# Stool metabolites in mice after 8 Gy irradiation versus unirradiated controls

Saline-infused mice were given 8 Gy of caesium-137 total-body irradiation in two fractions 3 hours apart, or were left unirradiated. Their stool was then analysed by reversed-phase LC-MS in positive mode. Faecal metabolites come from both the host and the gut microbiota, and both are affected by radiation injury to the gut.

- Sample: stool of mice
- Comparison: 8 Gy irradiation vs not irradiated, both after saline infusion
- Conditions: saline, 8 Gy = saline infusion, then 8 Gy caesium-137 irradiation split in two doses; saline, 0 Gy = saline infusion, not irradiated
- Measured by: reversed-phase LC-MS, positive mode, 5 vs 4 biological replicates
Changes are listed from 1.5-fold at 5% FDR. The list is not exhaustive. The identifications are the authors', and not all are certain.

Of 65 compounds tested, 10 were higher and 11 lower in “saline, 8 Gy” than in “saline, 0 Gy”.

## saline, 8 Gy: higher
name	fold change	same direction in
Putrescine	9.6×	5/5
Spermidine	6.9×	5/5
Arginine	5.4×	5/5
Citrulline	3.9×	5/5
6-Hydroxykynurenic acid	3.6×	5/5
Lysine	2.2×	5/5
Epinephrine	1.7×	5/5
CAR 4:0	1.7×	5/5
Carnitine	1.7×	5/5
CAR 4:0;DC	1.6×	5/5

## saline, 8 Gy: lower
molecule	fold change	same direction in
10-Formyltetrahydrofolic acid	2.7×	5/5
gamma-Glutamylalanine	2.6×	5/5
Cytidine	2.2×	5/5
10-Formyldihydrofolic acid	2.1×	5/5
CAR 3:0	1.9×	5/5
Ectoine	1.9×	5/5
gamma-Glutamyl-gamma-aminobutyric acid	1.9×	5/5
Cytosine	1.8×	5/5
CAR 12:0	1.7×	5/5
5-Oxoproline	1.6×	5/5
Glutamic acid	1.6×	5/5

The largest increases fall on the arginine–polyamine route: arginine, citrulline, putrescine and spermidine. Two folate derivatives and several gamma-glutamyl dipeptides are lower.